**Xenopus tropicalis rpl26, 60S ribosomal protein L26-like 1**

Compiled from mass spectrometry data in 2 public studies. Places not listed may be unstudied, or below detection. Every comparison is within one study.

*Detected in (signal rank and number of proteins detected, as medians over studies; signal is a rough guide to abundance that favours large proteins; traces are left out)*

embryo  rank 290 of 1900 (1 study)
toe tip  rank 460 of 2300 (1 study)
back skin  rank 540 of 2100 (1 study)
toe tip with claw  rank 800 of 2100 (1 study)